**Phosphocholine (entries 1 to 223 of 447)**

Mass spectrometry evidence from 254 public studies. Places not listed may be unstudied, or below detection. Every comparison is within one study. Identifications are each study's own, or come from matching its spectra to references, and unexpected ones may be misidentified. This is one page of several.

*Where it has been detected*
blood plasma (Homo sapiens): 21 studies
liver (Mus musculus): 14 studies
blood plasma (Mus musculus): 10 studies
blood serum (Mus musculus): 9 studies
heart (Mus musculus): 8 studies
lung (Mus musculus): 7 studies
K562 cells (Homo sapiens): 6 studies
kidney (Mus musculus): 6 studies
blood (Homo sapiens): 4 studies
breast milk (Homo sapiens): 4 studies
urine (Homo sapiens): 4 studies
A549 cells (Homo sapiens): 4 studies
feces (Homo sapiens): 4 studies
cecum (Mus musculus): 4 studies
brain (Mus musculus): 4 studies
cecal contents (Mus musculus): 4 studies
cerebrospinal fluid (Mus musculus): 4 studies
hippocampus (Rattus norvegicus): 4 studies
red blood cells (Homo sapiens): 3 studies
blood serum (Homo sapiens): 3 studies
liver (Homo sapiens): 3 studies
left ventricle (Homo sapiens): 3 studies
liver (Rattus norvegicus): 3 studies
feces (microbial community with Homo sapiens): 3 studies
skeletal muscle (Bos taurus): 2 studies
milk (Homo sapiens): 2 studies
fibroblasts (Homo sapiens): 2 studies
cerebrospinal fluid (Homo sapiens): 2 studies
SEM cells (Homo sapiens): 2 studies
spleen (Mus musculus): 2 studies
placenta (Mus musculus): 2 studies
CD8+ T cells (Mus musculus): 2 studies
feces (Mus musculus): 2 studies
CD4+ T cells (Mus musculus): 2 studies
cerebral cortex (Mus musculus): 2 studies
bone marrow-derived macrophages (Mus musculus): 2 studies
colon contents (Mus musculus): 2 studies
hypothalamus (Rattus norvegicus): 2 studies
right ventricle (Rattus norvegicus): 2 studies
blood plasma (Rattus norvegicus): 2 studies
cultured cells (Trypanosoma brucei brucei): 2 studies
eggs (Aedes albopictus): 1 study
plant tissue (Albizia julibrissin): 1 study
several tissues (Allium macrostemon): 1 study
edible part (Allium sativum): 1 study
cultured cells (Ampelomyces sp.): 1 study
whole animal (Aphaenogaster picea): 1 study
whole body (Apis mellifera): 1 study
whole plant (Arabidopsis thaliana): 1 study
mixed tissues (Ardisia japonica): 1 study
plant tissue (Arundina graminifolia): 1 study
cultured cells (Bacteroides fragilis): 1 study
cultured cells (Bacteroides thetaiotaomicron): 1 study
plant tissue (Bassia scoparia): 1 study
plant tissue (Begonia cucullata): 1 study
edible part (Beta vulgaris): 1 study
plant tissue (Bletilla striata): 1 study
silkworm (Bombyx mori): 1 study
whole worm (Caenorhabditis elegans): 1 study
L1 larva (Caenorhabditis elegans): 1 study
plant tissue (Calystegia hederacea): 1 study
dark tea (Camellia sinensis): 1 study
cultured cells (Candida albicans): 1 study
blood serum (Canis lupus familiaris): 1 study
MDCK cells (Canis lupus familiaris): 1 study
multiple tissues (Canna indica): 1 study
edible part (Capsicum annuum): 1 study
mixed tissues (Carica papaya): 1 study
protonema (Ceratodon purpureus): 1 study
plant tissue (Cinnamomum camphora): 1 study
plant tissue (Clematis chinensis): 1 study
plant tissue (Coptis chinensis): 1 study
several tissues (Coriandrum sativum): 1 study
mother bulb (Corydalis yanhusuo): 1 study
son bulb (Corydalis yanhusuo): 1 study
radicle (Cucumis melo): 1 study
plant tissue (Cucurbita moschata): 1 study
root (Cynodon transvaalensis with Belonolaimus longicaudatus): 1 study
larva (Danio rerio): 1 study
brain (Danio rerio): 1 study
eye (Danio rerio): 1 study
fin (Danio rerio): 1 study
heart (Danio rerio): 1 study
intestine (Danio rerio): 1 study
liver (Danio rerio): 1 study
muscle (Danio rerio): 1 study
blood serum (Danio rerio): 1 study
edible part (Daucus carota): 1 study
plant tissue (Dioscorea bulbifera): 1 study
larva (Drosophila melanogaster): 1 study
head (Drosophila melanogaster): 1 study
cultured cells (Eggerthella lenta): 1 study
fruit (Eriobotrya japonica): 1 study
plant tissue (Erythrina variegata): 1 study
plant tissue (Euonymus alatus): 1 study
fruit (Fragaria x ananassa): 1 study
cultured cells (Fusobacterium nucleatum): 1 study
plant tissue (Ginkgo biloba): 1 study
plant tissue (Hemerocallis fulva): 1 study
RKO cells (Homo sapiens): 1 study
MDA-MB-231 cells (Homo sapiens): 1 study
PLC cells (Homo sapiens): 1 study
peripheral blood myeloid cells (Homo sapiens): 1 study
tumor-infiltrating myeloid cells (Homo sapiens): 1 study
cord blood serum (Homo sapiens): 1 study
stool (Homo sapiens): 1 study
vaginal fluid (Homo sapiens): 1 study
SNU-668 cells (Homo sapiens): 1 study
pancreas (Homo sapiens): 1 study
scalp (Homo sapiens): 1 study
glioblastoma stem cells (Homo sapiens): 1 study
AML cell lines (Homo sapiens): 1 study
HL-60 cells (Homo sapiens): 1 study
keratinocytes (Homo sapiens): 1 study
melanoma cells (Homo sapiens): 1 study
pancreatic cyst fluid (Homo sapiens): 1 study
BeWo cells (Homo sapiens): 1 study
pluripotent stem cells (Homo sapiens): 1 study
induced neurons (Homo sapiens): 1 study
prostate (Homo sapiens): 1 study
HT-29 cells (Homo sapiens): 1 study
blood serum (Homo sapiens with Plasmodium falciparum): 1 study
HK-2 cells (Homo sapiens): 1 study
786-O cells (Homo sapiens): 1 study
786-M1A cells (Homo sapiens): 1 study
786-M2A cells (Homo sapiens): 1 study
thyroid (Homo sapiens): 1 study
fallopian tube epithelial cells (Homo sapiens): 1 study
ovarian cancer cells (Homo sapiens): 1 study
UOK262 cells (Homo sapiens): 1 study
A549 cells (Homo sapiens with Rickettsia parkeri): 1 study
prostate tumor xenograft (Homo sapiens with Mus musculus): 1 study
multiple myeloma cells (Homo sapiens): 1 study
peripheral blood mononuclear cells (Homo sapiens): 1 study
tumor-associated myeloid cells (Homo sapiens): 1 study
primary tumor (Homo sapiens): 1 study
metastatic tumor (Homo sapiens): 1 study
glioblastoma cells (Homo sapiens): 1 study
skin-derived cells (Homo sapiens): 1 study
pulmonary artery smooth muscle cells (Homo sapiens): 1 study
lymphoblastoid cells (Homo sapiens): 1 study
HEK293 cells (Homo sapiens): 1 study
lung tumor (Homo sapiens): 1 study
CAR-T cells (Homo sapiens): 1 study
vitreous humor (Homo sapiens): 1 study
red blood cells (Homo sapiens with Babesia divergens): 1 study
natural killer cells (Homo sapiens): 1 study
H1299 cells (Homo sapiens): 1 study
clear cell renal cell carcinoma (Homo sapiens): 1 study
kidney (Homo sapiens): 1 study
right atrium (Homo sapiens): 1 study
right ventricle (Homo sapiens): 1 study
cerebellum (Homo sapiens): 1 study
lymphoblastoid cell lines (Homo sapiens): 1 study
neural progenitor cells (Homo sapiens): 1 study
iPSC-derived neural progenitor cells (Homo sapiens): 1 study
iPSC-derived forebrain neurons (Homo sapiens): 1 study
iPSC-derived forebrain excitatory neurons (Homo sapiens): 1 study
143B cells (Homo sapiens): 1 study
143B cells (Homo sapiens with Saccharomyces cerevisiae): 1 study
NALM-6 cells (Homo sapiens): 1 study
REH cells (Homo sapiens): 1 study
SEM cells from CNS (Homo sapiens): 1 study
plant tissue (Indigofera bungeana): 1 study
whole insects (Insecta): 1 study
plant tissue (Juncus setchuensis): 1 study
plant tissue (Kadsura longipedunculata): 1 study
cultured cells (Komagataella phaffii): 1 study
edible part (Lactuca sativa): 1 study
whole plant (Leonurus japonicus): 1 study
plant tissue (Lonicera japonica): 1 study
plant tissue (Lycium chinense): 1 study
liver (Macaca fascicularis): 1 study
hepatic portal vein serum (Macaca fascicularis): 1 study
blood plasma (Macaca mulatta): 1 study
plant tissue (Manihot esculenta): 1 study
several tissues (Marchantia polymorpha): 1 study
gut (Mesocricetus auratus): 1 study
spleen (Mesocricetus auratus): 1 study
several tissues (Michelia maudiae): 1 study
plant tissue (Morus alba): 1 study
mesenteric lymph node (Mus musculus): 1 study
pancreatic islets (Mus musculus): 1 study
thymus (Mus musculus): 1 study
trachea (Mus musculus): 1 study
T cells (Mus musculus): 1 study
brown adipose tissue (Mus musculus): 1 study
colon (Mus musculus): 1 study
duodenum (Mus musculus): 1 study
esophagus (Mus musculus): 1 study
ileum (Mus musculus): 1 study
jejunum (Mus musculus): 1 study
stomach (Mus musculus): 1 study
adrenal gland (Mus musculus): 1 study
urinary bladder (Mus musculus): 1 study
ovary (Mus musculus): 1 study
cervix (Mus musculus): 1 study
uterus (Mus musculus): 1 study
vagina (Mus musculus): 1 study
large intestine (Mus musculus): 1 study
bone marrow (Mus musculus): 1 study
hindbrain (Mus musculus): 1 study
NIH-3T3 cells (Mus musculus): 1 study
glioblastoma neurospheres (Mus musculus): 1 study
hypothalamus (Mus musculus): 1 study
nucleus accumbens (Mus musculus): 1 study
cecal contents (Mus musculus with Clostridioides difficile): 1 study
tumor interstitial fluid (Mus musculus): 1 study
skeletal muscle (Mus musculus): 1 study
soft tissue sarcoma (Mus musculus): 1 study
blood serum (Mus musculus with Anaerostipes sp.): 1 study
blood serum (Mus musculus with Citrobacter portucalensis): 1 study
urine (Mus musculus): 1 study
urine (Mus musculus with Bacteroides thetaiotaomicron with Collinsella aerofaciens with Eubacterium rectale with Parabacteroides distasonis with Edwardsiella tarda with Clostridium sporogenes): 1 study
urine (Mus musculus with Bacteroides thetaiotaomicron): 1 study
urine (Mus musculus with Clostridium sporogenes): 1 study
urine (Mus musculus with Anaerostipes sp.): 1 study
urine (Mus musculus with Citrobacter portucalensis): 1 study
blood plasma (Mus musculus with Plasmodium chabaudi): 1 study
cecum (Mus musculus with Escherichia coli): 1 study
intestinal epithelial cells (Mus musculus): 1 study
Fh1fl/fl cells (Mus musculus): 1 study
Fh1-/- cells (Mus musculus): 1 study